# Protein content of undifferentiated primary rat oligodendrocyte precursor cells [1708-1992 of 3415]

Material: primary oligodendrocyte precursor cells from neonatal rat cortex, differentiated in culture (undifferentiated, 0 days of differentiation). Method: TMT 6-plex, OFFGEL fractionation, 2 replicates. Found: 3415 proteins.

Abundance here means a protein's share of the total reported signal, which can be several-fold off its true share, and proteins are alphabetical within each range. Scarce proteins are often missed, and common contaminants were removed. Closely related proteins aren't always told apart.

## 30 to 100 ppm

| Gene name | Accession | Protein |
| --- | --- | --- |
| Aamp | G3V7V2 | Aamp protein |
| Abhd17b | Q6AY17 | Alpha/beta hydrolase domain-containing protein 17B |
| Abhd4 | D3ZAW4 | Abhydrolase domain containing 4 (Predicted) |
| Acad8 | M0RDK9 | Protein Acad8 |
| Acot2 | O55171 | Acyl-coenzyme A thioesterase 2, mitochondrial |
| Adamts4 | Q9ESP7 | A disintegrin and metalloproteinase with thrombospondin motifs 4 |
| Add3 | Q62847 | Gamma-adducin |
| Ago2 | Q9QZ81 | Protein argonaute-2 |
| AI314180 | F1M446 | Protein AI314180 |
| Aifm1 | Q9JM53 | Apoptosis-inducing factor 1, mitochondrial |
| Aimp2 | Q32PX2 | Aminoacyl tRNA synthase complex-interacting multifunctional protein 2 |
| Aip | Q5FWY5 | AH receptor-interacting protein |
| Akt1 | P47196 | RAC-alpha serine/threonine-protein kinase |
| Alad | P06214 | Delta-aminolevulinic acid dehydratase |
| Anapc4 | D3ZUB7 | Anaphase promoting complex subunit 4, isoform CRA_a |
| Ank3 | O70511 | Ankyrin-3 |
| Ankfy1 | D4A1J6 | Protein Ankfy1 |
| Apmap | Q7TP48 | Adipocyte plasma membrane-associated protein |
| Arhgap31 | D4A987 | Cdc42 GTPase-activating protein (Predicted) |
| Arhgef7 | O55043 | Rho guanine nucleotide exchange factor 7 |
| Arl6ip1 | Q7TMZ5 | ADP-ribosylation factor-like 6 interacting protein 1 |
| Arse | Q32KK0 | Arylsulfatase E |
| Atad1 | Q505J9 | Outer mitochondrial transmembrane helix translocase |
| Atl3 | Q0ZHH6 | Atlastin-3 |
| Atp2b1 | P11505 | Plasma membrane calcium-transporting ATPase 1 |
| Atp5mk | Q9JJW3 | ATP synthase F(0) complex subunit k, mitochondrial |
| Atp5pd | P31399 | ATP synthase peripheral stalk subunit d, mitochondrial |
| Bag5 | Q5QJC9 | BAG family molecular chaperone regulator 5 |
| Bop1 | Q562C2 | Ribosome biogenesis protein BOP1 |
| Bri3bp | Q5U3Z5 | Bri3 binding protein |
| Brix1 | Q4QQT6 | Ribosome biogenesis protein BRX1 homolog |
| Ca2 | P27139 | Carbonic anhydrase 2 |
| Casc4 | D3ZW58 | Protein Casc4 |
| Casp7 | O88550 | Caspase 7 |
| Cav1 | P41350 | Caveolin-1 |
| Ccdc22 | P86182 | Coiled-coil domain-containing protein 22 |
| Ccdc88a | D3ZYD7 | Protein Ccdc88a |
| Ccs | Q9JK72 | Copper chaperone for superoxide dismutase |
| Cd151 | Q9QZA6 | CD151 antigen |
| Cd3eap | D4ADE7 | Protein Cd3eap |
| Cd44 | P26051 | CD44 antigen |
| Cd9 | P40241 | CD9 antigen |
| Cdc23 | F1LRQ6 | Protein Cdc23 |
| Cdc34 | D4A453 | Protein Cdc34 |
| Cdipt | P70500 | CDP-diacylglycerol--inositol 3-phosphatidyltransferase |
| Cdk5rap3 | Q9JLH7 | CDK5 regulatory subunit-associated protein 3 |
| Cdr2l | D4ABP3 | Protein Cdr2l |
| Cecr5 | D3ZQB6 | Cat eye syndrome chromosome region, candidate 5 homolog (Human) (Predicted) |
| Chchd2 | Q5BJB3 | Coiled-coil-helix-coiled-coil-helix domain containing 2 |
| Chkb | O54783 | Choline/ethanolamine kinase |
| Cirh1a | Q5I0C9 | Cirrhosis, autosomal recessive 1A (Human) |
| Ckap2 | D3ZPD0 | Uncharacterized protein |
| Clcn3 | P51792 | H(+)/Cl(-) exchange transporter 3 |
| Clic1 | Q6MG61 | Chloride intracellular channel protein 1 |
| Coq7 | Q63619 | NADPH-dependent 3-demethoxyubiquinone 3-hydroxylase, mitochondrial |
| Cpsf7 | Q5XI29 | Cleavage and polyadenylation specificity factor subunit 7 |
| Csnk1a1 | P97633 | Casein kinase I isoform alpha |
| Cuta | Q6MGD0 | Protein CutA |
| Cyb5a | P00173 | Cytochrome b5 |
| Dctn5 | Q4KM59 | Dynactin 5 |
| Dctn6 | D4ADD8 | Dynactin 6 (Predicted), isoform CRA_b |
| Ddx27 | B1H269 | Ddx27 protein |
| Ddx42 | D4A031 | DEAD (Asp-Glu-Ala-Asp) box polypeptide 42 (Predicted) |
| Dek | Q6AXS3 | Protein DEK |
| Denr | D3ZU54 | Density-regulated protein |
| Deptor | F1M8Y4 | Protein Deptor |
| Dhrs7b | Q5RJY4 | Dehydrogenase/reductase SDR family member 7B |
| Dhx29 | D3ZHW0 | Protein Dhx29 |
| Dlgap4 | P97839 | Disks large-associated protein 4 |
| Dnajc11 | B1WBY5 | DnaJ (Hsp40) homolog, subfamily C, member 11 |
| Dnmt1 | Q9Z330 | DNA (cytosine-5)-methyltransferase 1 |
| Dock1 | D3ZZW1 | Protein Dock1 |
| Dut | P70583 | Deoxyuridine 5'-triphosphate nucleotidohydrolase |
| Eci2 | Q5XIC0 | Enoyl-CoA delta isomerase 2 |
| Edil3 | F1M6P8 | Protein Edil3 |
| Ehd3 | Q8R491 | EH domain-containing protein 3 |
| Ei24 | Q4KM77 | Etoposide-induced protein 2.4 homolog |
| Elp3 | D4ACM1 | Protein Elp3 |
| Eml1 | Q4V8C3 | Echinoderm microtubule-associated protein-like 1 |
| Eno2 | P07323 | Gamma-enolase |
| Erbb2ip | M0R9T2 | Protein Erbb2ip |
| Ero1a | Q8R4A1 | ERO1-like protein alpha |
| FAM120C | D3ZNI4 | Protein FAM120C |
| Fam234b | D3ZWJ9 | Protein FAM234B |
| Fam49a | B0BN65 | Family with sequence similarity 49, member A |
| Fcho2 | D3ZYR1 | F-BAR domain only protein 2 |
| Fhl1 | Q9WUH4 | Four and a half LIM domains protein 1 |
| Fip1l1 | Q5U317 | Pre-mRNA 3'-end-processing factor FIP1 |
| Fis1 | P84817 | Mitochondrial fission 1 protein |
| Fkbp2 | D3ZZR9 | Peptidyl-prolyl cis-trans isomerase |
| Fmr1 | Q80WE1 | Fragile X messenger ribonucleoprotein 1 |
| Frmd8 | Q5U2R3 | FERM domain-containing protein 8 |
| Fryl | D3ZQY4 | Protein Fryl |
| Galnt1 | Q10473 | Polypeptide N-acetylgalactosaminyltransferase 1 |
| Gapvd1 | D4A022 | Protein Gapvd1 |
| Gcsh | Q5I0P2 | Glycine cleavage system H protein, mitochondrial |
| Gfm2 | Q5BJP6 | Ribosome-releasing factor 2, mitochondrial |
| Gfod2 | B1WBV3 | Glucose-fructose oxidoreductase domain containing 2 |
| Gid8 | Q6YDN8 |  |
| Gipc1 | Q9Z254 | PDZ domain-containing protein GIPC1 |
| Gla | D3ZJF9 | Protein Gla |
| Gnb4 | O35353 | Guanine nucleotide-binding protein subunit beta-4 |
| Gng5 | P63219 | Guanine nucleotide-binding protein G(I)/G(S)/G(O) subunit gamma-5 |
| Golph3 | Q9ERE4 | Golgi phosphoprotein 3 |
| Gorasp2 | Q9R064 | Golgi reassembly-stacking protein 2 |
| Gpx8 | D3ZPW7 | Glutathione peroxidase |
| Grk2 | P26817 | Beta-adrenergic receptor kinase 1 |
| Gsk3a | P18265 | Glycogen synthase kinase-3 alpha |
| Gsr | P70619 | Glutathione reductase |
| Gstt2 | P30713 | Glutathione S-transferase theta-2 |
| Hectd1 | D3ZLS5 | Protein Hectd1 |
| Hmgcl | P97519 | Hydroxymethylglutaryl-CoA lyase, mitochondrial |
| Hook3 | Q7TQ77 | Protein Hook3 |
| Hspb1 | P42930 | Heat shock protein beta-1 |
| Hspbp1 | Q6IMX7 | Hsp70-binding protein 1 |
| Igf2bp2 | D3ZWZ6 | Protein Igf2bp2 |
| Ik | Q66HG8 | Protein Red |
| Impact | Q5GFD9 | Protein IMPACT |
| Irf2bpl | Q5EIC4 | Probable E3 ubiquitin-protein ligase IRF2BPL |
| Kdelr2/Kdelr1 | Q5U305 | ER lumen protein-retaining receptor 2 |
| Keap1 | P57790 | Kelch-like ECH-associated protein 1 |
| Kif5c | P56536 | Kinesin heavy chain isoform 5C |
| Kmt5c | P0C2N6 | Histone-lysine N-methyltransferase KMT5C |
| Larp4b | D3ZF45 | Protein Larp4b |
| Lasp1 | Q99MZ8 | LIM and SH3 domain protein 1 |
| LOC100360426 | D3ZZY4 | Protein Tomm5 |
| LOC100910164 | M0RC60 | Protein LOC100910164 |
| LOC100911483 | D3ZE15 | Protein LOC100911483 |
| LOC102556972 | D3ZU48 | Protein LOC102556972 |
| LOC307347 | Q7TP06 | Nucleoporin SEH1 |
| Lrrc16a | F1M0N7 | Protein Lrrc16a |
| Lsm12 | D4A8G0 | Protein Lsm12 |
| Luc7l | G3V9R0 | LUC7-like (S. cerevisiae) |
| Maea | Q5RKJ1 | E3 ubiquitin-protein transferase MAEA |
| Map2k1 | Q01986 | Dual specificity mitogen-activated protein kinase kinase 1 |
| Marcksl1 | Q9EPH2 | MARCKS-related protein |
| Mat2b | Q5U2R0 | Methionine adenosyltransferase 2 subunit beta |
| Mblac2 | D4A249 | Protein Mblac2 |
| Mbnl2 | F2Z3T4 | Muscleblind-like protein 2 |
| Mfge8 | P70490 | Lactadherin |
| Minpp1 | O35217 | Multiple inositol polyphosphate phosphatase 1 |
| Mipep | Q01992 | Mitochondrial intermediate peptidase |
| Mrpl4 | D4A131 | Mitochondrial ribosomal protein L4 (Predicted), isoform CRA_b |
| Mrps6 | F1M6D0 | Protein LOC100360017 |
| Mrto4 | B5DF25 | Protein Mrto4 |
| Mtor | P42346 | Serine/threonine-protein kinase mTOR |
| Myg1 | Q641W2 | MYG1 exonuclease |
| Naa25 | Q6QI44 | N-alpha-acetyltransferase 25, NatB auxiliary subunit |
| Nacad | F1M6E5 | Nacad protein |
| Nacc1 | O35260 | Nucleus accumbens-associated protein 1 |
| Nadk2 | Q1HCL7 | NAD kinase 2, mitochondrial |
| Naxe | B0BNM1 | NAD(P)H-hydrate epimerase |
| Nbas | F1M0U5 | Protein Nbas |
| Ncdn | O35095 | Neurochondrin |
| Nckipsd | D3ZWX4 | NCK interacting protein with SH3 domain (Predicted), isoform CRA_a |
| Ndufa8 | Q7TP78 | NADH dehydrogenase [ubiquinone] 1 alpha subcomplex subunit 8 |
| Nmt1 | Q8K1Q0 | Glycylpeptide N-tetradecanoyltransferase 1 |
| Nt5c2 | D3ZMY7 | Cytosolic purine 5'-nucleotidase |
| Nt5dc2 | Q6Q0N3 | 5'-nucleotidase domain-containing protein 2 |
| Nup107 | P52590 | Nuclear pore complex protein Nup107 |
| Nup205 | D4A7R3 | Nucleoporin 205kDa (Predicted) |
| Nup35 | Q68FY1 | Nucleoporin NUP35 |
| Ociad1 | Q5XIG4 | OCIA domain-containing protein 1 |
| Pcnp | Q7TP40 | PEST proteolytic signal-containing nuclear protein |
| Pdap1 | Q62785 | 28 kDa heat- and acid-stable phosphoprotein |
| Pdcd11 | D3ZNI3 | Protein Pdcd11 |
| Pdxdc1 | B5DFK8 | Pdxdc1 protein |
| Pfkl | P30835 | ATP-dependent 6-phosphofructokinase, liver type |
| Pik3c3 | O88763 | Phosphatidylinositol 3-kinase catalytic subunit type 3 |
| Pin4 | M0RCP9 | Protein Pin4 |
| Pkn1 | Q63433 | Serine/threonine-protein kinase N1 |
| Plbd2 | Q4QQW8 | Putative phospholipase B-like 2 |
| Plcd1 | P10688 | 1-phosphatidylinositol 4,5-bisphosphate phosphodiesterase delta-1 |
| Plgrkt | D4ACN8 | Plasminogen receptor (KT) |
| Plin2 | Q5U2U5 | Perilipin |
| Plpp1 | O08564 | Phospholipid phosphatase 1 |
| Pnkd | D3ZXB0 | Protein Pnkd |
| Polr2b | G3V8Y5 | DNA-directed RNA polymerase |
| Ppm1a | P20650 | Protein phosphatase 1A |
| Ppp1cb | P62142 | Serine/threonine-protein phosphatase PP1-beta catalytic subunit |
| Ppp1r21 | F1LYZ8 | Protein Ppp1r21 |
| Ppp2r1b | Q4QQT4 | Serine/threonine-protein phosphatase 2A 65 kDa regulatory subunit A beta isoform |
| Ppp4r2 | D4A8H5 | Protein Ppp4r2 |
| Ppt2 | O70489 | Lysosomal thioesterase PPT2 |
| Praf2 | D3ZAA0 | PRA1 domain family 2 (Predicted) |
| Prex1 | D3ZS72 | Protein Prex1 |
| Prkaca | P27791 | cAMP-dependent protein kinase catalytic subunit alpha |
| Prpf6 | A1A5S1 | Pre-mRNA-processing factor 6 |
| Prtfdc1 | B2RYS6 | Phosphoribosyl transferase domain containing 1 |
| Psmd7 | D4AEH3 | Proteasome (Prosome, macropain) 26S subunit, non-ATPase, 7 (Predicted) |
| Pstpip2 | D3ZA66 | Protein Pstpip2 |
| Ptcd3 | D3ZGM1 | Protein Ptcd3 |
| Ptrh2 | Q5XI86 | Peptidyl-tRNA hydrolase 2 |
| Pum2 | D3ZQL8 | Protein Pum2 |
| Pwp2 | D3ZV54 | Protein Pwp2 |
| Rab13 | P35286 | Ras-related protein Rab-13 |
| Rab33a | D3ZCU8 | Protein Rab33a |
| Rab3gap1 | P69735 | Rab3 GTPase-activating protein catalytic subunit |
| Rab4a | P05714 | Ras-related protein Rab-4A |
| Rad50 | Q9JIL8 | DNA repair protein RAD50 |
| Rap1gap | F1LV89 | Protein Rap1gap |
| Rasa3 | Q9QYJ2 | Ras GTPase-activating protein 3 |
| Rbm15 | M0R3Z8 | Protein Rbm15 |
| Rbm25 | F1LT30 | Uncharacterized protein |
| Rbm25l1 | D3Z8R4 | Protein Rbm25l1 |
| Renbp | P51607 | N-acylglucosamine 2-epimerase |
| Rexo2 | Q5U1X1 | Oligoribonuclease, mitochondrial |
| RGD1310769 | D3ZBN4 | Protein RGD1310769 |
| Rnf20 | D3ZYQ9 | Protein Rnf20 |
| Rnps1 | Q6AYK1 | RNA-binding protein with serine-rich domain 1 |
| Rpa3 | D4A845 | Protein Rpa3 |
| Rpp25l | B0BMX6 | Protein Rpp25l |
| Rprd1b | B5DEK0 | Protein Rprd1b |
| Rufy1 | F1LR42 | Protein Rufy1 |
| Sars2 | D3ZM09 | Protein Sars2 |
| Sart1 | Q5XIW8 | U4/U6.U5 tri-snRNP-associated protein 1 |
| Scpep1 | Q920A6 | Retinoid-inducible serine carboxypeptidase |
| Sec14l2 | Q99MS0 | SEC14-like protein 2 |
| Sec23b | D3ZCT7 | SEC23B (S. cerevisiae) (Predicted), isoform CRA_b |
| Sephs1 | D3ZFY0 | Protein Sephs1 |
| Septin4 | A0A096MJN4 | Septin-4 |
| Serpine2 | P07092 | Glia-derived nexin |
| Sez6l | D4AD89 | Protein Sez6l |
| Sfxn1 | Q63965 | Sideroflexin-1 |
| Sgpl1 | Q8CHN6 | Sphingosine-1-phosphate lyase 1 |
| Shroom2 | Q7TP36 | Protein Shroom2 |
| Slc25a10 | O89035 | Mitochondrial dicarboxylate carrier |
| Slc2a1 | P11167 | Solute carrier family 2, facilitated glucose transporter member 1 |
| Slc44a2 | B4F795 | Choline transporter-like protein 2 |
| Smap2 | B1WBX6 | Protein Smap2 |
| Smc2 | D4A5Q2 | Structural maintenance of chromosomes protein |
| Smpd2 | Q9ET64 | Sphingomyelin phosphodiesterase 2 |
| Snx24 | Q5U2S5 | Sorting nexin-24 |
| Sppl2b | Q5PQL3 | Signal peptide peptidase-like 2B |
| Srbd1 | D4A9B0 | Protein Srbd1 |
| Srp72 | D4A7R0 | Signal recognition particle subunit SRP72 |
| Srpk2 | B1WBT4 | Protein Srpk2 |
| Stoml2 | Q4FZT0 | Stomatin-like protein 2, mitochondrial |
| Stx12 | G3V7P1 | Syntaxin-12 |
| Stx1b | P61265 | Syntaxin-1B |
| Stx2 | P50279 | Syntaxin-2 |
| Stx8 | Q9Z2Q7 | Syntaxin-8 |
| Sugt1 | B0BN85 | Protein SGT1 homolog |
| Syn1 | P09951 | Synapsin-1 |
| Sypl1 | Q66H18 | Protein Sypl1 |
| Tars2 | Q68FW7 | Threonine--tRNA ligase, mitochondrial |
| Tbc1d22a | D3Z994 | Protein LOC678774 |
| Tbl1xr1 | D3ZNF4 | Protein Tbl1xr1 |
| Tctn2 | Q2I6B1 | V-type proton ATPase subunit a |
| Tecr | Q64232 | Very-long-chain enoyl-CoA reductase |
| Thoc2 | F1M0V4 | Protein Thoc2 |
| Thoc5 | Q68FX7 | THO complex subunit 5 homolog |
| Tiprl | A2VCX1 | TIP41-like protein |
| Tkfc | Q4KLZ6 | Triokinase/FMN cyclase |
| Tm7sf2 | Q5BK21 | Protein Tm7sf2 |
| Tmbim6 | P55062 | Bax inhibitor 1 |
| Tmco1 | Q5I0H4 | Calcium load-activated calcium channel |
| Tmlhe | Q91ZW6 | Trimethyllysine dioxygenase, mitochondrial |
| Tollip | A2RUW1 | Toll-interacting protein |
| Trappc1 | Q2KMM2 | Trafficking protein particle complex subunit 1 |
| Trappc4 | Q69BT7 | Trafficking protein particle complex subunit 4 |
| Trappc8 | F1M9W9 | Protein Trappc8 |
| Trim2 | D3ZQG6 | Tripartite motif-containing protein 2 |
| Trip12 | F1LP64 | E3 ubiquitin-protein ligase TRIP12 |
| Trnt1 | Q4VBH2 | tRNA nucleotidyl transferase, CCA-adding, 1 |
| Ttc1 | Q66H09 | Protein Ttc1 |
| Ttc5 | Q5BK48 | Tetratricopeptide repeat protein 5 |
| Ube2i | P63281 | SUMO-conjugating enzyme UBC9 |
| Ube2o | F1M403 | Protein Ube2o |
| Uckl1 | D3ZYQ8 | Uridine kinase |
| Umps | Q4QQS7 | Protein Umps |
| Unk | D3ZV40 | Protein Unk |
| Vamp2 | P63045 | Vesicle-associated membrane protein 2 |
| Vps16 | Q642A9 | Protein Vps16 |
| Vps26a | Q6AY86 | Vacuolar protein sorting-associated protein 26A |
| Vps33a | Q63615 | Vacuolar protein sorting-associated protein 33A |
| Wdr18 | Q499N3 | WD repeat-containing protein 18 |
| Wdr26 | F1LTR1 | WD repeat-containing protein 26 |
| Wdr43 | G3V920 | Protein Wdr43 |
| Wdr6 | Q5XFW6 | tRNA (34-2'-O)-methyltransferase regulator WDR6 |
| Wdr91 | B2RYI0 | WD repeat-containing protein 91 |
| Xrcc6 | Q6AZ64 | Protein LOC683746 |
| Zadh2 | D4A264 | Protein Zadh2 |
| Zfp259 | D3ZWN1 | Protein Zfp259 |
| Zfp771 | F1M1R7 | Zinc finger protein 771 |